## F13I12.50, At3g47000 in Arabidopsis thaliana

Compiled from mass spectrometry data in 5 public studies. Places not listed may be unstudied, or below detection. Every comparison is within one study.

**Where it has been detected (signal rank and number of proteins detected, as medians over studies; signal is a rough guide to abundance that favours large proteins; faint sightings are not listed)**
seed [no. 3700 of 7800 (1 study)]
whole plant [no. 6200 of 10000 (1 study)]

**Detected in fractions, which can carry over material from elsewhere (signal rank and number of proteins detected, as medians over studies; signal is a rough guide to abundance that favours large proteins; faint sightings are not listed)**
cell suspension culture, soluble fraction [no. 1300 of 6000 (1 study)]

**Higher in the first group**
seeds of Arabidopsis thaliana accession Cvi-0 vs seeds of Arabidopsis thaliana accession Col-0 | Cvi-0 vs Col-0, imbibed seeds, monosomal fraction | 2.3-fold (n=3)
whole Arabidopsis thaliana plants | var1-1 mutant vs wild type, under cold stress at 12 °C | 1.7-fold (n=3)